== rpl27a.L (60S ribosomal protein L27a), Xenopus laevis ==

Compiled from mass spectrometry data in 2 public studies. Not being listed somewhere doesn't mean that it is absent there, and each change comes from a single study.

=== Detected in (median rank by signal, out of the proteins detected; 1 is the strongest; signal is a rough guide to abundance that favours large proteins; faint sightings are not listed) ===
blastomeres [no. 22 of 100 (1 study)]
D11 blastomere [no. 52 of 430 (1 study)]

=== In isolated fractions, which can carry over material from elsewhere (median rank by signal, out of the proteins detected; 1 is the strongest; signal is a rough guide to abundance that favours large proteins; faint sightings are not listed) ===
D11 blastomere, aspirated subcellular portion [no. 91 of 1200 (1 study)]